## Homo sapiens Phosphoserine phosphatase (PSPH) (entries 1 to 281 of 844)

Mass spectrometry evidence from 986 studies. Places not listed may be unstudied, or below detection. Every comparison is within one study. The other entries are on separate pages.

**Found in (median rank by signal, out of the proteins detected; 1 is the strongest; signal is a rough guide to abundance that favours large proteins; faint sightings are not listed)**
* prostate cancer organoids — #100 of 7100 (1 study)
* A549-ACE2 cells (Homo sapiens with Severe acute respiratory syndrome-related coronavirus) — #300 of 5700 (1 study)
* hESC-derived organoids — #350 of 7200 (1 study)
* KM12SM cells — #420 of 6700 (1 study)
* Hep3B2.1-7 cells — #430 of 6600 (1 study)
* A431/CCKBR cells — #330 of 3500 (1 study)
* cultured adipocytes — #430 of 6000 (1 study)
* hematopoietic stem cells — #340 of 3500 (1 study)
* patient-derived glioblastoma cells — #370 of 4100 (1 study)
* CaOV3 cells — #450 of 5000 (1 study)
* LNCaP cells — #530 of 6100 (6 studies, 250 to 1100)
* IMR-90 cells — #600 of 7500 (1 study)
* hepatocyte-like cells — #410 of 3300 (1 study)
* LGG275 astrocytoma cells — #520 of 5300 (1 study)
* stem cell-derived islets — #510 of 4700 (1 study)
* SW1463 cells — #700 of 8600 (1 study)
* MDA-MB-468 cells — #570 of 5600 (5 studies, 190 to 1200)
* JHOC-5 cells — #640 of 6900 (2 studies, 180 to 1100)
* A2780 cells — #630 of 6100 (4 studies, 280 to 930)
* KM12C cells — #680 of 6800 (1 study)
* Huh-7 Lunet cells — #430 of 2700 (1 study)
* imBMEP-A cells — #500 of 3500 (1 study)
* OPM-2 cells — #770 of 8100 (1 study)
* pancreatic cancer cells — #680 of 5900 (2 studies, 600 to 760)
* hepatic progenitor cells — #520 of 3400 (1 study)
* VL-17A cells — #700 of 6100 (1 study)
* HepG2 cells — #690 of 5800 (21 studies, middle half 460 to 920)
* Caco-2 cells — #640 of 4900 (6 studies, 520 to 1700)
* C3A cells — #560 of 3400 (1 study)
* NCI-H660 cells — #930 of 9500 (1 study)
* iPSC-derived midbrain progenitor cells — #800 of 6700 (1 study)
* UMRC-2 cells — #480 of 2400 (1 study)
* Ishikawa cells — #750 of 5400 (2 studies, 610 to 890)
* Huh7 cells — #840 of 6500 (14 studies, middle half 480 to 1300)
* NIH:OVCAR-3 cells — #740 of 4900 (1 study)
* LP-1 cells — #960 of 8100 (1 study)
* differentiated neurons — #620 of 3200 (1 study)
* DU145 cells — #870 of 6200 (2 studies, 720 to 1000)
* CHME3 cells — #700 of 3800 (1 study)
* Huh7 xenograft tumor (Homo sapiens with Mus musculus) — #760 of 4400 (1 study)
* DAOY cells — #890 of 5900 (2 studies, 700 to 1100)
* SW620 cells — #830 of 5000 (6 studies, 290 to 1700)
* H4 neuroglioma cells — #690 of 3500 (1 study)
* MKN cells — #560 of 2200 (1 study)
* cardiac fibroblasts — #770 of 3900 (1 study)
* HepAD38 cells — #810 of 4400 (1 study)
* induced hepatocytes — #940 of 5900 (1 study)
* MD55A3 cells — #1100 of 7700 (1 study)
* BT-20 cells — #970 of 6000 (2 studies, 340 to 1600)
* iPSC-derived endothelial cells — #1000 of 6700 (1 study)
* PNT1A cells — #930 of 5300 (1 study)
* Huh7 cells (Homo sapiens with SARS coronavirus) — #1000 of 6500 (1 study)
* differentiated neural progenitor cells — #1000 of 5900 (1 study)
* iPS cells — #1100 of 7100 (2 studies, 710 to 1600)
* SW480 cells — #1100 of 6700 (8 studies, middle half 740 to 1600)
* H460 cells — #1100 of 6500 (1 study)
* WM-266-4 cells — #680 of 2500 (1 study)
* Huh1 cells — #1000 of 5900 (2 studies, 720 to 1400)
* trophectoderm-like cells — #1300 of 8600 (1 study)
* neural stem cells — #1300 of 8400 (2 studies, 1200 to 1300)
* SupT1 cells — #670 of 2300 (1 study)
* cultured cancer cells — #1300 of 8300 (1 study)
* MFM223 and MDA-MB-231 cells — #1200 of 6900 (1 study)
* RPMI-8226 cells — #1100 of 6200 (2 studies, 610 to 1600)
* NUGC cells — #680 of 2200 (1 study)
* CD8+ T cells — #780 of 2900 (1 study)
* 3D intestinal model — #470 of 1100 (1 study)
* Caki-2 cells — #830 of 3300 (1 study)
* stratum corneum — #860 of 3500 (1 study)
* epithelial cells — #780 of 2900 (1 study)
* HAP1 cells — #1200 of 7000 (12 studies, middle half 1000 to 1800)
* lymphoma cell lines — #1400 of 9100 (1 study)
* SQ20B cells — #840 of 3200 (1 study)
* U251 cells — #1100 of 5400 (3 studies, 420 to 2100)
* A431 cells — #1200 of 6200 (4 studies, 440 to 2400)
* COR-L24 cells — #1400 of 8500 (1 study)
* SUM159PT cells — #1100 of 5500 (3 studies, 880 to 3600)
* DLD-1 cells — #1000 of 4200 (8 studies, middle half 740 to 1300)
* A-498 cells — #1100 of 5300 (2 studies, 640 to 1600)
* HT-29 cells — #1400 of 8300 (4 studies, 860 to 2400)
* ACHN cells — #910 of 3400 (1 study)
* sweat — #470 of 920 (2 studies, 460 to 480)
* renal proximal tubular epithelial cells — #1400 of 7500 (1 study)
* OV81.2 cells — #1300 of 7200 (1 study)
* SNU-423 cells — #1300 of 6600 (1 study)
* T cells — #1100 of 4800 (4 studies, 1100 to 2400)
* lens — #470 of 880 (2 studies, 290 to 650)
* glioblastoma cells — #1300 of 6800 (4 studies, 600 to 1800)
* H4 cells — #1100 of 5100 (1 study)
* 3D intestinal model (Homo sapiens with Entamoeba histolytica) — #560 of 1200 (1 study)
* frontal lobe — #870 of 3000 (1 study)
* BT-474 cells — #1200 of 5800 (4 studies, 750 to 3500)
* induced pluripotent stem cells — #1400 of 7300 (17 studies, middle half 1100 to 1800)
* ChiPS4 cells — #990 of 3900 (1 study)
* PSN1 cells — #1500 of 8900 (1 study)
* naive pluripotent stem cells — #1100 of 4300 (1 study)
* renal proximal tubular epithelial cells (Homo sapiens with BK polyomavirus) — #1400 of 7500 (1 study)
* giant cell tumor of bone cells — #1400 of 7000 (1 study)
* medulloblastoma tumor — #1500 of 8300 (1 study)
* QBI-293 cells — #1400 of 7000 (1 study)
* NCI-H292 cells — #1300 of 6000 (1 study)
* AMO-1 cells — #1000 of 3900 (2 studies, 1000 to 1100)
* LNCaP AI cells — #1400 of 6700 (1 study)
* iPSC-derived myoblasts — #1300 of 5700 (1 study)
* Caco-2 cells (Homo sapiens with Severe acute respiratory syndrome coronavirus 2) — #1200 of 5100 (4 studies, 660 to 2500)
* Huh7 cells (Homo sapiens with Severe acute respiratory syndrome coronavirus 2) — #1300 of 5900 (2 studies, 1000 to 1500)
* Huh7 cells (Homo sapiens with Zika virus) — #710 of 1800 (1 study)
* EBC-1 cells — #1400 of 7100 (1 study)
* SCC13 cells — #1100 of 4400 (1 study)
* A375 cells — #1300 of 5900 (14 studies, middle half 1100 to 1800)
* iPSC-derived cardiomyocyte differentiation culture — #1100 of 4400 (1 study)
* U-87 MG cells — #1500 of 7400 (3 studies, 1400 to 3400)
* A673 cells — #1300 of 5900 (2 studies, 1200 to 1400)
* MIA PaCa-2 cells — #1200 of 5200 (12 studies, middle half 800 to 1800)
* Merkel cell carcinoma xenograft tumor (Homo sapiens with Mus musculus) — #1800 of 11000 (1 study)
* 293T cells — #1300 of 5400 (2 studies, 730 to 1800)
* prostate cancer cells — #1600 of 8400 (2 studies, 720 to 2400)
* SK-MEL-147 cells — #1500 of 8000 (1 study)
* induced neurons — #1300 of 5900 (5 studies, 1000 to 3200)
* urothelial cells — #1500 of 7500 (1 study)
* NALM-6 cells — #1600 of 8100 (1 study)
* urothelial cells (Homo sapiens with BK polyomavirus) — #1500 of 7500 (1 study)
* Panc-1 cells — #1300 of 5900 (7 studies, 1100 to 2900)
* IGROV1 cells — #1300 of 5200 (1 study)
* Ramos cells — #1200 of 4500 (5 studies, 850 to 1700)
* OMM2.5 cells — #1000 of 3400 (1 study)
* Jurkat cells — #1400 of 6500 (14 studies, middle half 1100 to 2400)
* MOLM-13 cells — #1400 of 5800 (3 studies, 1000 to 1500)
* patient-derived tumoroids — #1400 of 6600 (1 study)
* U2OS cells — #1400 of 6400 (15 studies, middle half 910 to 2000)
* KMS-34 cells — #1200 of 4700 (1 study)
* KURAMOCHI cells — #1300 of 5100 (1 study)
* nasal secretions — #660 of 1400 (1 study)
* NT2-D1 cells — #1200 of 4800 (1 study)
* neuroblastoma cells — #510 of 800 (1 study)
* HFFF2 cells — #1500 of 6700 (1 study)
* RD cells — #1600 of 7700 (2 studies, 1100 to 2100)
* PC-3 cells — #1400 of 5800 (10 studies, middle half 1300 to 1800)
* HMy2.C1R cells — #1600 of 7700 (1 study)
* neural progenitor cells — #1500 of 7300 (3 studies, 1100 to 1600)
* BLM cells — #1600 of 7700 (1 study)
* iPSC-derived astrocytes — #1500 of 6900 (2 studies, 430 to 2600)
* MKL-1 cells (Homo sapiens with Merkel cell polyomavirus) — #1100 of 3900 (1 study)
* 92-1 cells — #990 of 2900 (1 study)
* A549 cells — #1500 of 6400 (25 studies, middle half 990 to 2200)
* HCC1937 cells — #1200 of 4100 (1 study)
* lung adenocarcinoma cells — #1600 of 7100 (2 studies, 770 to 2300)
* WaGa cells (Homo sapiens with Merkel cell polyomavirus) — #1200 of 4000 (1 study)
* pancreatic stellate cells — #970 of 2800 (2 studies, 680 to 1300)
* OE19 cells — #1100 of 3200 (1 study)
* MDA-MB-436 cells — #750 of 1600 (1 study)
* 22Rv1 cells — #1300 of 5100 (8 studies, middle half 990 to 1500)
* iPSC-derived dopaminergic neurons — #1700 of 8800 (1 study)
* HEK293A cells — #1200 of 4400 (1 study)
* H441 cells — #1600 of 7700 (2 studies, 1000 to 2300)
* HaCaT cells — #1400 of 5800 (5 studies, 1000 to 3600)
* IMR-32 cells — #1100 of 3200 (1 study)
* SiHa cells (Homo sapiens with Human papillomavirus type 16) — #1200 of 3900 (1 study)
* cytotrophoblast progenitor cells — #1000 of 2900 (1 study)
* SW48 cells — #1100 of 3400 (1 study)
* 2102Ep cells — #1100 of 3200 (1 study)
* HEK293 Flp-In cells — #1800 of 8400 (1 study)
* MCF10A cells — #1500 of 6000 (8 studies, middle half 1200 to 2700)
* SK-N-BE(2) cells — #1600 of 6600 (2 studies, 1100 to 2000)
* A549-ACE2 cells (Homo sapiens with Severe acute respiratory syndrome coronavirus 2) — #1400 of 5700 (3 studies, 300 to 3800)
* SK-HEP-1 cells — #1200 of 3600 (1 study)
* NB1 cells — #1800 of 8300 (2 studies, 810 to 2700)
* LPS141 cells — #1600 of 6600 (1 study)
* gingival crevicular fluid — #580 of 880 (1 study)
* bone marrow stromal stem cells — #1200 of 3700 (1 study)
* A549-ACE2 cells — #1500 of 5700 (3 studies, 300 to 4000)
* LUHMES cells — #1300 of 4700 (2 studies, 1000 to 1600)
* SET-2 cells — #1500 of 5900 (1 study)
* Hs 578T cells — #1500 of 5500 (1 study)
* VCaP cells — #1600 of 6300 (2 studies, 1200 to 2000)
* MelJuSo cells — #1400 of 5000 (2 studies, 1000 to 1800)
* A549-hACE2 cells (Homo sapiens with Severe acute respiratory syndrome coronavirus 2) — #1600 of 6700 (1 study)
* colon cancer cells — #1600 of 6100 (1 study)
* RS4;11 cells — #1500 of 5800 (1 study)
* K029A cells — #1600 of 6600 (1 study)
* jejunal enteroids — #1700 of 6700 (1 study)
* skin organoid epidermis — #1700 of 7100 (1 study)
* BEAS-2B cells — #1500 of 5100 (2 studies, 1200 to 1700)
* embryonic stem cells — #1700 of 7100 (6 studies, 850 to 2300)
* T24 cells — #1800 of 7700 (2 studies, 650 to 2900)
* SK-MEL-28 cells — #1700 of 7000 (2 studies, 1500 to 1900)
* SK-MEL-2 cells — #1700 of 6600 (1 study)
* MV4-11 cells — #1600 of 6000 (5 studies, 710 to 2800)
* NCI-H1975 cells — #1500 of 5500 (2 studies, 1200 to 1900)
* Caki-1 cells — #1100 of 2800 (2 studies, 790 to 1400)
* Huh7 cells (Homo sapiens with Poliovirus) — #870 of 1800 (1 study)
* HEK293 cells — #1600 of 6000 (45 studies, middle half 1200 to 2100)
* 293T cells (Homo sapiens with Severe acute respiratory syndrome coronavirus 2) — #1800 of 7600 (1 study)
* A549-hACE2 cells — #1700 of 6700 (1 study)
* BE(2)-C cells — #1600 of 5400 (2 studies, 1500 to 1600)
* HEK293T cells — #1500 of 5400 (44 studies, middle half 1100 to 2400)
* choroid plexus organoids — #1700 of 6300 (1 study)
* SH-SY5Y cells — #1900 of 7500 (13 studies, middle half 1000 to 2000)
* T47D cells — #1400 of 4300 (8 studies, middle half 1100 to 1600)
* OCI-AML3 cells — #1400 of 4300 (3 studies, 1200 to 2900)
* LN-229 cells — #1200 of 2900 (1 study)
* coronary artery endothelial cells — #1500 of 4800 (2 studies, 860 to 2100)
* bone marrow mesenchymal stem cells — #1400 of 4400 (2 studies, 250 to 2600)
* bone marrow stromal cells — #1200 of 2800 (2 studies, 930 to 1400)
* H1299 cells — #1900 of 7300 (3 studies, 630 to 2300)
* Flp-In 293 cells — #1900 of 7700 (1 study)
* LNCaP-abl cells — #950 of 1900 (1 study)
* H9 embryonic stem cells — #1500 of 4600 (1 study)
* JSQ-3 cells — #1300 of 3300 (1 study)
* prostate tumor orthograft (Homo sapiens with Mus musculus) — #1200 of 3000 (1 study)
* epidermis of skin equivalent — #1400 of 3700 (1 study)
* brain — #1700 of 5700 (2 studies, 1400 to 2000)
* HEL cells — #1700 of 5500 (1 study)
* limbal epithelial stem cells — #1400 of 4100 (1 study)
* medulloblastoma — #2000 of 7700 (2 studies, 1400 to 2500)
* bone marrow mesenchymal progenitor cells — #1300 of 3500 (1 study)
* K562 cells — #1800 of 5900 (21 studies, middle half 1500 to 2300)
* AGS cells — #1700 of 5300 (3 studies, 1300 to 1800)
* blood outgrowth endothelial cells — #2100 of 8300 (1 study)
* colon — #1600 of 4600 (2 studies, 860 to 2300)
* RERF-LC-KJ cells — #1300 of 3300 (1 study)
* BT-549 cells — #1600 of 4800 (3 studies, 1300 to 2700)
* skin fibroblasts — #1500 of 4500 (6 studies, 530 to 2700)
* HFFF2 cells (Homo sapiens with Human betaherpesvirus 5) — #1900 of 6800 (1 study)
* Flp-In T-REx 293 cells — #2100 of 8300 (1 study)
* ovarian tumor — #2100 of 8100 (2 studies, 1400 to 2800)
* SK-N-BE(2)-C cells — #1600 of 4700 (1 study)
* NCI-H2030 cells — #1700 of 5600 (2 studies, 1300 to 2200)
* hepatic stellate cells — #1900 of 6400 (1 study)
* brainstem — #1500 of 4000 (1 study)
* SNU-C5 cells (Homo sapiens with Escherichia coli) — #2200 of 9100 (1 study)
* KGN cells — #1500 of 4100 (3 studies, 540 to 2600)
* LS180 cells — #2500 of 11000 (1 study)
* RPE1 cells — #1500 of 3800 (4 studies, 790 to 2600)
* aortic endothelial cells — #2200 of 8600 (1 study)
* T-REx-293 cells — #2200 of 8900 (1 study)
* UPMM2 cells — #1300 of 3000 (1 study)
* glioma stem cells — #2000 of 7000 (3 studies, 1400 to 2300)
* RMG-1 cells — #1200 of 2500 (1 study)
* pancreatic duct-like organoids — #1700 of 5200 (2 studies, 1400 to 2100)
* H1792 cells — #1300 of 2900 (1 study)
* meibomian gland carcinoma cells — #1500 of 3800 (1 study)
* OVCAR-3 cells — #2200 of 8700 (2 studies, 790 to 3700)
* MO3.13 cells — #1400 of 3200 (1 study)
* lentoid bodies — #2300 of 8700 (1 study)
* OE33 cells — #1800 of 5500 (1 study)
* EA.hy926 cells — #2200 of 7900 (2 studies, 1900 to 2400)
* A549 cells (Homo sapiens with Influenza B virus) — #1800 of 5300 (1 study)
* cortical organoids — #1700 of 4900 (4 studies, 1100 to 3200)
* KG-1 cells — #1900 of 6000 (1 study)
* SGBS preadipocytes — #1200 of 2600 (1 study)
* melanoma — #2100 of 7300 (3 studies, 1100 to 3400)
* low-grade serous ovarian carcinoma cell lines — #1800 of 5500 (1 study)
* cancer cell lines — #2100 of 6900 (2 studies, 1400 to 2700)
* keratinocytes — #1500 of 3900 (4 studies, 820 to 2200)
* brain endothelial cells — #2300 of 8500 (1 study)
* EOL-1 cells — #1900 of 5900 (1 study)
* KCNR cells — #2300 of 8700 (1 study)
* cancer-associated fibroblasts — #2000 of 6700 (2 studies, 2000 to 2100)
* mesenchymal stem cells — #1800 of 5400 (2 studies, 1700 to 1900)
* MAST109 cells — #2300 of 8700 (1 study)
* MKN45 cells — #1200 of 2400 (1 study)
* HFF-1 cells — #1700 of 4700 (4 studies, 1200 to 2400)
* microglia — #2100 of 7200 (1 study)
* MCF-7 cells — #1900 of 5600 (22 studies, middle half 1700 to 2400)
* Calu-3 cells — #2200 of 7400 (2 studies, 1200 to 3100)
* Ewing sarcoma cells — #2200 of 7300 (1 study)
* NCI-H929 cells — #2300 of 8500 (1 study)
* HK-2 cells — #1700 of 4600 (2 studies, 830 to 2600)
* MM.1S cells — #1900 of 5600 (8 studies, middle half 1200 to 2200)
* kidney tubules — #1800 of 5000 (1 study)
* endothelial colony forming cells — #2300 of 8300 (1 study)
* myoblasts — #1300 of 2700 (2 studies, 1000 to 1700)
* A549 cells (Homo sapiens with Influenza A virus) — #2200 of 7100 (4 studies, 1100 to 2900)
* SW480 and SW620 cells — #1600 of 3700 (1 study)
* JeKo-1 cells — #1900 of 5500 (1 study)
* MNT-1 cells — #2000 of 5800 (2 studies, 1400 to 2500)
* cardiac endothelial cells — #2400 of 8400 (1 study)
* liver endothelial cells — #2400 of 8400 (1 study)
* PANC-1 and stellate cell co-culture — #1200 of 2200 (1 study)
* aortic smooth muscle cells — #1900 of 5300 (1 study)